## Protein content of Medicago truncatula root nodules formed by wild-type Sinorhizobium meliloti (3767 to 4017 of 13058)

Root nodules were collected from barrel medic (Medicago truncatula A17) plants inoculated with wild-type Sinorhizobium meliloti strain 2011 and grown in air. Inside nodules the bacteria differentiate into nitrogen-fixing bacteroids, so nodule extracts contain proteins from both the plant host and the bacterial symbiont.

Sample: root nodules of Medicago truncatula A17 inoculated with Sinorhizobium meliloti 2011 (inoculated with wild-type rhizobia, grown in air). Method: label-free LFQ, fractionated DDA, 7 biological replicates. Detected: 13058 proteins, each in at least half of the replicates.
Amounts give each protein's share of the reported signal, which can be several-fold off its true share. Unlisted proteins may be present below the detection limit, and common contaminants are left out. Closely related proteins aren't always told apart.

rank,gene or accession,protein id,name,organism,share (ppm),detected in
3767,MTR_4g116770,G7JHU7,"Hexose transporter, putative",Medicago truncatula,49,7/7
3768,G7KG47,G7KG47,ATP-dependent Clp protease,Medicago truncatula,49,7/7
3769,glpR,glpR,Glycerol-3-phosphate regulon repressor,Sinorhizobium meliloti,49,7/7
3770,pssA,pssA,Phosphatidylserine synthase,Sinorhizobium meliloti,49,7/7
3771,bdhA,bdhA,D-beta-hydroxybutyrate dehydrogenase,Sinorhizobium meliloti,49,7/7
3772,11427617,Q2HRW5,Syntaxin of plants protein,Medicago truncatula,49,7/7
3773,MTR_4g097010,G7JE19,Adenylyl-sulfate kinase,Medicago truncatula,49,7/7
3774,25499913,A0A072TYG5,Dynamin-like protein 1E,Medicago truncatula,49,7/7
3775,11432056,G7KWF1,Isopenicillin N epimerase-like protein,Medicago truncatula,49,7/7
3776,11438506,G7J9K0,Uncharacterized protein,Medicago truncatula,49,7/7
3777,11420002,G7IKZ2,DEAD-box ATP-dependent RNA helicase-like protein,Medicago truncatula,49,7/7
3778,11418774,G7JM35,Peptidylprolyl isomerase,Medicago truncatula,49,7/7
3779,25488126,A0A072V604,Multidrug resistance protein ABC transporter family protein,Medicago truncatula,49,7/7
3780,gor,gor,putative glutathione reductase,Sinorhizobium meliloti,49,7/7
3781,11427177,G7L617,"Cyclin delta-3, putative",Medicago truncatula,49,7/7
3782,25485366,B7FMC0,Putative thioredoxin-like protein,Medicago truncatula,49,7/7
3783,G7JLF2,G7JLF2,Oligomeric subunit-like protein,Medicago truncatula,49,7/7
3784,11433214,G7KPS4,Glutathione S-transferase,Medicago truncatula,49,7/7
3785,ID:35966201,ID:35966201,Putative glutamine synthetase,Sinorhizobium meliloti,49,7/7
3786,G7JM39,G7JM39,Cellulose synthase-like protein A1,Medicago truncatula,49,7/7
3787,25484923,A0A072VZJ3,Microtubule organization protein,Medicago truncatula,49,7/7
3788,25493992,G8A053,Putative nepenthesin,Medicago truncatula,49,7/7
3789,ID:35966467,ID:35966467,Diguanylate cyclase/phosphodiesterase,Sinorhizobium meliloti,49,7/7
3790,G7KFQ4,G7KFQ4,"Microsomal glutathione S-transferase, putative",Medicago truncatula,49,7/7
3791,25494459,A0A072UN75,UVR domain-containing protein,Medicago truncatula,49,7/7
3792,MTR_5g012620,G7JW34,Protein transport protein sec16,Medicago truncatula,49,7/7
3793,25481654,A0A072TDQ0,Quinone oxidoreductase-like protein,Medicago truncatula,49,7/7
3794,G7LE77,G7LE77,Tetratricopeptide domain thioredoxin,Medicago truncatula,49,7/7
3795,lrp3,lrp3,"Leucine-responsive regulatory protein,AsnC family",Sinorhizobium meliloti,49,7/7
3796,ID:35966853,ID:35966853,Hypothetical protein,Sinorhizobium meliloti,49,7/7
3797,A0A072UQU2,A0A072UQU2,"Transmembrane protein, putative",Medicago truncatula,49,6/7
3798,MTR_4g102520,A0A072V0M7,Pre-mRNA splicing factor,Medicago truncatula,49,7/7
3799,11423706,G7LJ94,ATP-dependent 6-phosphofructokinase,Medicago truncatula,49,7/7
3800,murG,murG,UDP-N-acetylglucosamine--N-acetylmuramyl- (pentapeptide) pyrophosphoryl-undecaprenol N-acetylglucosamine transferase,Sinorhizobium meliloti,49,7/7
3801,25493202,A0A072UPW1,Putative RNA polymerase-associated protein Rtf1,Medicago truncatula,49,7/7
3802,pncB,pncB,Putative nicotinate phosphoribosyltransferase,Sinorhizobium meliloti,49,7/7
3803,G7L261,G7L261,GYF domain protein,Medicago truncatula,49,7/7
3804,11446333,G7LDL9,"Transmembrane protein, putative",Medicago truncatula,49,7/7
3805,11419358,G7IET9,ATP-dependent Clp protease proteolytic subunit,Medicago truncatula,49,7/7
3806,MTR_2g019090,G7IP63,RNA-binding KH domain protein,Medicago truncatula,49,7/7
3807,25493355,A0A072UNR7,Reticuline oxidase-like protein,Medicago truncatula,49,7/7
3808,25488391,A0A072V8D4,Class II knotted-like homeobox protein,Medicago truncatula,49,7/7
3809,G7IHU0,G7IHU0,Aleurone layer morphogenesis protein,Medicago truncatula,49,7/7
3810,A0A072U2M0,A0A072U2M0,G1-like protein,Medicago truncatula,49,7/7
3811,engB,engB,Putative GTP-binding protein,Sinorhizobium meliloti,49,7/7
3812,I3SNW0,I3SNW0,3-beta-hydroxy-delta5-steroid dehydrogenase,Medicago truncatula,48,7/7
3813,25497103,A0A072U9J1,Heat shock protein 81-2,Medicago truncatula,48,7/7
3814,A0A072UAH3,A0A072UAH3,"3,4-dihydroxy-2-butanone kinase, putative",Medicago truncatula,48,7/7
3815,25494708,A0A072UFN7,"Plant/MWL2-17 protein, putative",Medicago truncatula,48,7/7
3816,ID:35973120,ID:35973120,Putative dihydrodipicolinate synthetase,Sinorhizobium meliloti,48,7/7
3817,11425250,G7IY21,Putative transcription factor WD40-like family,Medicago truncatula,48,7/7
3818,25501456,A0A072U2Y3,"Clathrin assembly protein AP47, putative",Medicago truncatula,48,7/7
3819,MTR_7g087400,G7L2P0,Protein DETOXIFICATION,Medicago truncatula,48,7/7
3820,G7JE66,G7JE66,Putative transcription factor WD40-like family,Medicago truncatula,48,7/7
3821,G7KDV9,G7KDV9,Haloacid dehalogenase-like hydrolase domain protein,Medicago truncatula,48,7/7
3822,MTR_1g035130,G7IA30,Putative transcription factor C3H family,Medicago truncatula,48,7/7
3823,A0A072URI4,A0A072URI4,Fumarylacetoacetate hydrolase family protein,Medicago truncatula,48,7/7
3824,G7IFQ6,G7IFQ6,Putative vps53-like protein,Medicago truncatula,48,7/7
3825,A0A072VE35,A0A072VE35,AmmeMemoRadiSam system protein B,Medicago truncatula,48,7/7
3826,11434399,G7K500,Uncharacterized protein,Medicago truncatula,48,6/7
3827,MTR_6g029530,G7KQ23,Galactose-1-phosphate uridylyltransferase,Medicago truncatula,48,7/7
3828,B7FI42,B7FI42,26S proteasome non-ATPase regulatory subunit-like protein,Medicago truncatula,48,7/7
3829,25481001,A0A072TR10,Nuclear transcription factor Y protein,Medicago truncatula,48,7/7
3830,25491280,A0A072UHQ1,S-formylglutathione hydrolase,Medicago truncatula,48,7/7
3831,MTR_3g067815,A0A072UZ29,Putative XS domain-containing protein,Medicago truncatula,48,7/7
3832,choX,choX,"Putative choline ABC transporter,periplasmic solute-binding component",Sinorhizobium meliloti,48,7/7
3833,MTR_4g066070,A0A072UKI7,Nodule-specific Glycine Rich Peptide,Medicago truncatula,48,7/7
3834,G7J2N5,G7J2N5,CDPK-related kinase,Medicago truncatula,48,7/7
3835,G7IY62,G7IY62,Uridine kinase,Medicago truncatula,48,7/7
3836,25489286,A0A072V921,"Inositol 1,3,4-trisphosphate 5/6-kinase",Medicago truncatula,48,7/7
3837,A0A072VRV4,A0A072VRV4,Lipid phosphate phosphatase-like protein,Medicago truncatula,48,7/7
3838,G7I707,G7I707,TPX2 (Targeting protein for Xklp2) family protein,Medicago truncatula,48,7/7
3839,25497519,A0A072U719,Glycoside hydrolase family 81 protein,Medicago truncatula,48,7/7
3840,MTR_7g068890,A0A072UBG4,Phosphoinositide phosphatase SAC1,Medicago truncatula,48,7/7
3841,G7JGW1,G7JGW1,Eukaryotic translation initiation factor 3 subunit,Medicago truncatula,48,7/7
3842,ID:35968190,ID:35968190,Putative aldehyde dehydrogenase,Sinorhizobium meliloti,48,7/7
3843,25499231,A0A072U2F6,"Putative signal recognition particle, SRP19 subunit",Medicago truncatula,48,7/7
3844,11440383,G7L962,Translation initiation factor eIF-2B protein,Medicago truncatula,48,7/7
3845,ID:35968903,ID:35968903,"hypothetical protein,signal peptide",Sinorhizobium meliloti,48,7/7
3846,A0A072V395,A0A072V395,Calcium-transporting ATPase,Medicago truncatula,48,7/7
3847,ID:35936463,ID:35936463,Putative polysaccharide deacetylase,Sinorhizobium meliloti,48,7/7
3848,A0A072VIE1,A0A072VIE1,"Transmembrane protein, putative",Medicago truncatula,48,7/7
3849,11444501,G7IZA6,Phosphoserine phosphatase,Medicago truncatula,48,7/7
3850,ID:35966492,ID:35966492,putative transmembrane protein,Sinorhizobium meliloti,48,7/7
3851,G7J7H7,G7J7H7,Putative nucleotide-binding alpha-beta plait domain-containing protein,Medicago truncatula,48,7/7
3852,11406082,G7KGX1,60S acidic ribosomal protein P0,Medicago truncatula,48,7/7
3853,11414344,G7J6W6,PPR containing plant-like protein,Medicago truncatula,48,7/7
3854,G7IS36,G7IS36,Casein kinase I-like protein,Medicago truncatula,48,7/7
3855,glmU,glmU,putative Bifunctional protein GlmU: UDP-N-acetylglucosamine pyrophosphorylase and Glucosamine-1-phosphate N-acetyltransferase,Sinorhizobium meliloti,48,7/7
3856,ID:35968765,ID:35968765,"Transcription regulator,BolA/YrbA family",Sinorhizobium meliloti,48,7/7
3857,G7IW11,G7IW11,Annexin,Medicago truncatula,48,7/7
3858,MTR_3g098980,G7J3D5,Omega-hydroxypalmitate O-feruloyl transferase,Medicago truncatula,48,7/7
3859,11426383,G7JMP6,Pectate lyase,Medicago truncatula,48,7/7
3860,11417855,G7L591,Glycoside hydrolase family 81 protein,Medicago truncatula,48,7/7
3861,glxB,glxB,Putative glutamine amidotransferase,Sinorhizobium meliloti,48,7/7
3862,ID:35965828,ID:35965828,hypothetical protein,Sinorhizobium meliloti,48,7/7
3863,25489040,A0A072UWG5,Calcium-binding EF hand protein,Medicago truncatula,48,7/7
3864,A0A072U2X9,A0A072U2X9,Histidine biosynthesis hisIE protein,Medicago truncatula,47,7/7
3865,G7KWH0,G7KWH0,"50S ribosomal protein L21, related protein",Medicago truncatula,47,7/7
3866,25486792,A0A072V859,RNA helicase,Medicago truncatula,47,7/7
3867,11430503,G7LID3,"Negative cofactor 2 transcriptional co-repressor, putative",Medicago truncatula,47,7/7
3868,11443398,G7JHI2,Carbohydrate-binding X8 domain protein,Medicago truncatula,47,7/7
3869,rpe,rpe,putative D-ribulose-5-phosphate 3-epimerase,Sinorhizobium meliloti,47,7/7
3870,A0A072UJS6,A0A072UJS6,"Putative DDHD domain, alpha/Beta hydrolase",Medicago truncatula,47,7/7
3871,hslV,hslV,putative heat shock protein,Sinorhizobium meliloti,47,7/7
3872,11423294,Q2HTB5,Caffeic acid O-methyltransferase,Medicago truncatula,47,7/7
3873,25490373,A0A072UW40,"Pre-mRNA-splicing factor cwc22, putative",Medicago truncatula,47,7/7
3874,11405444,G7K574,Indole-3-acetic acid-amido synthetase,Medicago truncatula,47,7/7
3875,B7FMA6,B7FMA6,Eukaryotic translation initiation factor 5A,Medicago truncatula,47,7/7
3876,G7IL97,G7IL97,Peroxidase,Medicago truncatula,47,7/7
3877,11420392,G7JKL0,Macrophage migration inhibition factor-like protein,Medicago truncatula,47,7/7
3878,G7J4X7,G7J4X7,"Putative DNA polymerase III, clamp loader complex, gamma/delta/delta subunit",Medicago truncatula,47,7/7
3879,11419748,G7IEN9,"Putative GPN-loop GTPase, P-loop containing nucleoside triphosphate hydrolase",Medicago truncatula,47,7/7
3880,ID:35965936,ID:35965936,putative transmembrane protein,Sinorhizobium meliloti,47,7/7
3881,ID:35965385,ID:35965385,Putative HTH-type transcriptional regulator,Sinorhizobium meliloti,47,7/7
3882,MTR_0173s0030,A0A072TFZ8,COP9 signalosome complex subunit-like protein,Medicago truncatula,47,7/7
3883,11443425,Q2MGQ2,Glycine cleavage system H protein,Medicago truncatula,47,7/7
3884,11427482,G7K9B4,UDP-glucose 4-epimerase,Medicago truncatula,47,7/7
3885,MTR_8g037345,A0A072TZX4,Chromatin remodeling complex subunit,Medicago truncatula,47,7/7
3886,11412420,G7IAF7,Metal ion-binding protein,Medicago truncatula,47,7/7
3887,ID:35966509,ID:35966509,Putative quinone oxidoreductase,Sinorhizobium meliloti,47,7/7
3888,25486302,A0A072VFU7,Peroxidase,Medicago truncatula,47,7/7
3889,G7KXD5,G7KXD5,Peptide transporter,Medicago truncatula,47,7/7
3890,11441151,G7IG88,Poly(RC)-binding-like protein,Medicago truncatula,47,7/7
3891,MTR_4g059550,G7JPD7,Zinc finger CCCH domain protein,Medicago truncatula,47,7/7
3892,25488257,A0A072V720,Ankyrin repeat plant-like protein,Medicago truncatula,47,7/7
3893,G7I9W1,G7I9W1,"Glutaredoxin-like protein, putative",Medicago truncatula,47,7/7
3894,11411569,G7JQ45,AMP deaminase,Medicago truncatula,47,7/7
3895,11428347,G7IAX0,Putative transcription factor interactor and regulator LisH family,Medicago truncatula,47,7/7
3896,11430595,Q9AXJ7,Phosphatase-like protein Mtc923,Medicago truncatula,47,7/7
3897,G7J9T2,G7J9T2,Protein phosphatase 2C-like protein,Medicago truncatula,47,7/7
3898,25480479,A0A072TGR0,Inositol-1-monophosphatase,Medicago truncatula,47,7/7
3899,MTR_5g020140,G7KDK2,Vam6/Vps39-like protein,Medicago truncatula,47,7/7
3900,11440468,G7KZI2,PfkB family carbohydrate kinase,Medicago truncatula,47,7/7
3901,plsC,plsC,Lysophosphatidic acid acyl transferase,Sinorhizobium meliloti,47,7/7
3902,ID:35916811,ID:35916811,"ABC transporter,periplasmic solute-binding protein",Sinorhizobium meliloti,47,7/7
3903,A0A072URI2,A0A072URI2,ABC transporter B family protein,Medicago truncatula,47,7/7
3904,A0A072V4M9,A0A072V4M9,RNA polymerase-associated Leo1-like protein,Medicago truncatula,47,7/7
3905,ID:35968070,ID:35968070,hypothetical protein,Sinorhizobium meliloti,47,7/7
3906,SERK2,E2IXG1,"Putative transferase, protein kinase RLK-Pelle-LRR-II family",Medicago truncatula,47,7/7
3907,25493059,I3SYD0,28 kDa heat-and acid-stable phosphoprotein-like protein,Medicago truncatula,47,7/7
3908,11428500,G7KR22,Formyltetrahydrofolate deformylase,Medicago truncatula,47,7/7
3909,uvrB,uvrB,putative excinuclease ABC subunit B,Sinorhizobium meliloti,47,7/7
3910,11429971,G7K3E8,Putative major facilitator superfamily domain-containing protein,Medicago truncatula,47,7/7
3911,G7L2S1,G7L2S1,Transducin/WD-like repeat-protein,Medicago truncatula,47,7/7
3912,11414487,G7KMP4,Biotin carboxyl carrier protein of acetyl-CoA carboxylase,Medicago truncatula,47,7/7
3913,11438771,A2Q1D5,Esterase/lipase/thioesterase,Medicago truncatula,47,7/7
3914,leuA2,leuA2,Putative 2-isopropylmalate synthase,Sinorhizobium meliloti,47,7/7
3915,25502800,A0A072U247,Plant/MEB5-like protein,Medicago truncatula,47,7/7
3916,25492383,A0A072ULM8,Carboxypeptidase,Medicago truncatula,46,7/7
3917,11426549,G7KGZ7,Pleckstrin-like (PH) domain protein,Medicago truncatula,46,7/7
3918,11410311,G7J8R5,Carbon-sulfur lyase,Medicago truncatula,46,7/7
3919,A0A072ULK9,A0A072ULK9,MAP kinase kinase kinase,Medicago truncatula,46,7/7
3920,ftsZ2,ftsZ2,Cell division protein ftsz,Sinorhizobium meliloti,46,7/7
3921,hisG,hisG,putative ATP phosphoribosyltransferase,Sinorhizobium meliloti,46,7/7
3922,25496344,A0A072UAJ9,"Heavy metal-associated domain protein, putative",Medicago truncatula,46,7/7
3923,25484636,A0A072VNL8,Chitinase / Hevein / PR-4 / Wheatwin2,Medicago truncatula,46,7/7
3924,rsmB1,rsmB1,Putative ribosomal RNA small subunit methyltransferase B,Sinorhizobium meliloti,46,7/7
3925,murF,murF,"ProbableUDP-N-acetylmuramoylalanyl-D-glutamyl-2, 6-diaminopimelate--D-alanyl-D-alanyl ligase",Sinorhizobium meliloti,46,7/7
3926,parE,parE,putative topoisomerase IV subunit B,Sinorhizobium meliloti,46,7/7
3927,11409799,G7JV72,Chaperone DnaJ-domain protein,Medicago truncatula,46,7/7
3928,ctaD,ctaD,Putative cytochrome C oxidase polypeptide I transmembrane protein,Sinorhizobium meliloti,46,7/7
3929,parC,parC,putative topoisomerase IV subunit A,Sinorhizobium meliloti,46,7/7
3930,mrcA1,mrcA1,putative penicillin-binding 1A transmembrane protein,Sinorhizobium meliloti,46,7/7
3931,25500275,A0A072TLL5,ER lumen protein retaining receptor-like protein,Medicago truncatula,46,7/7
3932,Skl1,B3GN62,"EIN2-like protein, nramp transporter",Medicago truncatula,46,7/7
3933,MTR_6g004510,A0A072UG57,"Coiled-coil vesicle tethering-like protein, putative",Medicago truncatula,46,7/7
3934,11424626,G7J1G3,"Beta-(1,2)-xylosyltransferase",Medicago truncatula,46,7/7
3935,11429684,G7JP72,Putative transcription factor interactor and regulator LisH family,Medicago truncatula,46,7/7
3936,11428396,G7JVK6,Exocyst complex component 84B,Medicago truncatula,46,7/7
3937,25492217,A0A072UJ57,Putative NADH:ubiquinone reductase (Non-electrogenic),Medicago truncatula,46,7/7
3938,hisB,hisB,putative imidazoleglycerol-phosphate dehydratase,Sinorhizobium meliloti,46,7/7
3939,panC,panC,putative pantoate--beta-alanine ligase,Sinorhizobium meliloti,46,7/7
3940,MTR_1g114270,G7IE83,DUF810 family protein,Medicago truncatula,46,7/7
3941,G7JQW4,G7JQW4,IQ calmodulin-binding motif protein,Medicago truncatula,46,7/7
3942,cysK2,cysK2,putative cysteine synthase A (O-acetylserine sulfhydrylase A) protein,Sinorhizobium meliloti,46,7/7
3943,11409630,Q1SN01,High mobility group proteins HMG-I and HMG-Y,Medicago truncatula,46,7/7
3944,MTR_7g024460,G7KWV3,Protein-serine/threonine kinase,Medicago truncatula,46,7/7
3945,25499041,A0A072U3D1,Galactinol-raffinose galactosyltransferase,Medicago truncatula,46,7/7
3946,Q2HVD1,Q2HVD1,Calmodulin-binding family protein,Medicago truncatula,46,7/7
3947,ID:35937994,ID:35937994,Putative DNA ligase,Sinorhizobium meliloti,46,7/7
3948,MTR_1g082470,G7I7I2,Branched-chain-amino-acid aminotransferase-like protein,Medicago truncatula,46,7/7
3949,25499268,A0A072U2J4,ENTH/VHS/GAT family protein,Medicago truncatula,46,7/7
3950,A0A072VIW1,A0A072VIW1,Carbon catabolite repressor-like protein,Medicago truncatula,46,7/7
3951,11416644,G7I7E7,Putative transcription factor GeBP family,Medicago truncatula,46,7/7
3952,11407362,G7JXP6,Chaperone DnaJ-domain protein,Medicago truncatula,46,7/7
3953,25497888,A0A072TY20,Putative surfeit locus protein,Medicago truncatula,46,7/7
3954,coaA,coaA,putative pantothenate kinase,Sinorhizobium meliloti,46,7/7
3955,thiO,thiO,Putative thiamine biosynthesis oxidoreductase,Sinorhizobium meliloti,46,7/7
3956,acsA2,acsA2,Acetoacetyl-coenzyme A synthetase,Sinorhizobium meliloti,46,7/7
3957,A0A072UWK5,A0A072UWK5,"Heterogeneous nuclear ribonucleoprotein 27C, putative",Medicago truncatula,46,7/7
3958,25494351,A0A072USC9,Glutathione S-transferase tau 5,Medicago truncatula,46,7/7
3959,11443421,G7JET4,Serine/threonine-protein phosphatase,Medicago truncatula,46,7/7
3960,metN,metN,Methionine import ATP-binding protein MetN,Sinorhizobium meliloti,46,7/7
3961,G7KZK2,G7KZK2,CLIP-associating-like protein,Medicago truncatula,46,7/7
3962,25490769,A0A072UWD1,"Alpha-1,4 glucan phosphorylase",Medicago truncatula,46,7/7
3963,25500191,A0A072TME4,"Signal transducer, putative",Medicago truncatula,46,7/7
3964,dgoK1,dgoK1,Putative 2-dehydro-3-deoxygalactonokinase,Sinorhizobium meliloti,46,7/7
3965,11446715,G7JQ41,Putative plant SNARE-like protein,Medicago truncatula,46,7/7
3966,tyrC,tyrC,Putative cyclohexadienyl dehydrogenase and ADH prephenate dehydrogenase,Sinorhizobium meliloti,46,7/7
3967,25493697,A0A072UQY1,Quinolinate synthetase A protein,Medicago truncatula,46,7/7
3968,G7JRQ3,G7JRQ3,Putative ubiquitinyl hydrolase 1,Medicago truncatula,46,7/7
3969,25491433,A0A072UGG3,Dirigent protein,Medicago truncatula,46,7/7
3970,25493320,A0A072UQF3,Caffeoyl-CoA-O-methyltransferase,Medicago truncatula,46,7/7
3971,25483065,A0A072VSU6,Ankyrin repeat 13C-B-like protein,Medicago truncatula,46,7/7
3972,MTR_8g009110,G7LCL5,1-aminocyclopropane-1-carboxylate oxidase-like protein,Medicago truncatula,46,7/7
3973,G7LI85,G7LI85,Casein kinase I-like protein,Medicago truncatula,46,7/7
3974,ispH,ispH,putative 4-hydroxy-3-methylbut-2-enyl diphosphate reductase,Sinorhizobium meliloti,46,7/7
3975,MTR_8g010000,A0A072TME8,NADP-dependent alkenal double bond reductase,Medicago truncatula,46,7/7
3976,25493541,A0A072UNX6,"Nuclear matrix constituent-like protein, putative",Medicago truncatula,46,7/7
3977,11425089,G7JUF0,Evolutionarily carboxy-terminal region protein,Medicago truncatula,46,7/7
3978,25497206,A0A072UA80,"Gibberellin receptor GID1, putative",Medicago truncatula,46,7/7
3979,11413719,G7K8A6,"Glutathione S-transferase, amino-terminal domain protein",Medicago truncatula,46,7/7
3980,11411392,G7J309,Histone chaperone domain CHZ protein,Medicago truncatula,46,7/7
3981,G7J8L5,G7J8L5,Putative UTP--glucose-1-phosphate uridylyltransferase,Medicago truncatula,46,7/7
3982,11435602,G7JXE0,Acyl-coenzyme A oxidase,Medicago truncatula,46,7/7
3983,ID:35968918,ID:35968918,hypothetical protein,Sinorhizobium meliloti,46,6/7
3984,25495318,I3SIU5,Chorismate mutase,Medicago truncatula,46,7/7
3985,11441860,G7ISH3,"Chromatin remodeling factor, putative",Medicago truncatula,46,7/7
3986,A2Q4Q6,A2Q4Q6,Allantoinase,Medicago truncatula,45,7/7
3987,25482251,A0A072VFS3,ENTH/VHS/GAT family protein,Medicago truncatula,45,7/7
3988,ID:35965521,ID:35965521,Putative sugar isomerase,Sinorhizobium meliloti,45,7/7
3989,MTR_6g072710,G7KIH2,Aldo/keto reductase family oxidoreductase,Medicago truncatula,45,7/7
3990,11446805,G7IPS9,DUF2921 family protein,Medicago truncatula,45,7/7
3991,ID:35968350,ID:35968350,putative transmembrane protein,Sinorhizobium meliloti,45,7/7
3992,11438922,G7J5D7,Glutaredoxin C1,Medicago truncatula,45,7/7
3993,A0A072TH37,A0A072TH37,Glycoside hydrolase family 1 protein,Medicago truncatula,45,6/7
3994,G7J8R1,G7J8R1,M28 Zn-peptidase nicastrin,Medicago truncatula,45,7/7
3995,G7IP77,G7IP77,"Putative cullin protein, neddylation",Medicago truncatula,45,7/7
3996,A0A072V2Q9,A0A072V2Q9,Starch branching enzyme I,Medicago truncatula,45,7/7
3997,ID:35969017,ID:35969017,hypothetical protein,Sinorhizobium meliloti,45,7/7
3998,MTR_7g114370,G7L0S0,Transducin/WD40 repeat protein,Medicago truncatula,45,7/7
3999,aos,Q7X9B4,Allene oxide synthase,Medicago truncatula,45,7/7
4000,A0A072VLY5,A0A072VLY5,Phospholipid-transporting ATPase,Medicago truncatula,45,7/7
4001,11407110,G7KEC3,Cinnamoyl-CoA reductase-like protein,Medicago truncatula,45,7/7
4002,11406420,G7IP83,Calcium-binding protein,Medicago truncatula,45,7/7
4003,MTR_7g055873,A0A072TYS5,Transcriptional activator FHA1,Medicago truncatula,45,7/7
4004,aapQ,aapQ,putative general L-amino acid transport permease ABC transporter,Sinorhizobium meliloti,45,7/7
4005,MTR_4g115330,G7JFC4,Raffinose synthase or seed inhibition protein,Medicago truncatula,45,7/7
4006,G7KWY6,G7KWY6,FAD-dependent oxidoreductase,Medicago truncatula,45,7/7
4007,25485783,A0A072VL49,DNA-directed RNA polymerase II subunit Rpb7-like protein,Medicago truncatula,45,7/7
4008,ocd,ocd,Putative ornithine cyclodeaminase,Sinorhizobium meliloti,45,7/7
4009,11436386,G7IRP6,Fasciclin domain protein,Medicago truncatula,45,7/7
4010,11408667,G7KS94,Putative alcohol dehydrogenase,Medicago truncatula,45,7/7
4011,11423855,G7JR29,Cytidine/deoxycytidylate deaminase family protein,Medicago truncatula,45,7/7
4012,A0A072TX02,A0A072TX02,3-hydroxyisobutyryl-CoA hydrolase-like protein,Medicago truncatula,45,7/7
4013,dxs,dxs,putative 1-deoxyxylulose-5-phosphate synthase,Sinorhizobium meliloti,45,7/7
4014,11419352,G7JLJ7,Glyoxysomal fatty acid beta-oxidation MFP-A protein,Medicago truncatula,45,7/7
4015,oppA,oppA,"ABC transporter of tetrapeptides and some tripeptides,periplasmic solute-binding protein",Sinorhizobium meliloti,45,7/7
4016,serB,serB,Putative phosphoserine phosphatase,Sinorhizobium meliloti,45,7/7
4017,11420369,G7IBA9,40S ribosomal protein S11-1,Medicago truncatula,45,7/7